Cytochrome bo(3) ubiquinol oxidase subunit 1 (cyoB), Pseudomonas aeruginosa [Q9I426]

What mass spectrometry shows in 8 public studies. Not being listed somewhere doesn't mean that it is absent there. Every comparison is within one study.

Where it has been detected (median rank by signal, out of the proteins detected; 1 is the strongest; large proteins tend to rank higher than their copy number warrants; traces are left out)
cultured cells (Pseudomonas aeruginosa with Pseudomonas phage phiKZ): no. 1200 of 3000 (2 studies, 1100 to 1300)
cultured cells: no. 1400 of 2900 (4 studies, 590 to 1700)
cultured cells (Pseudomonas aeruginosa with Pseudomonas phage WCHPA-P1): no. 1500 of 3400 (1 study)

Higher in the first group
Pseudomonas aeruginosa UCBPP-PA14 cells in MOPS minimal medium; nutrient-replete growth vs 48 h nitrogen starvation: 44-fold (n=4)

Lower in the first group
Pseudomonas aeruginosa PAO1 cells; 10 µM D3 vs DMSO: 1.8-fold (n=4)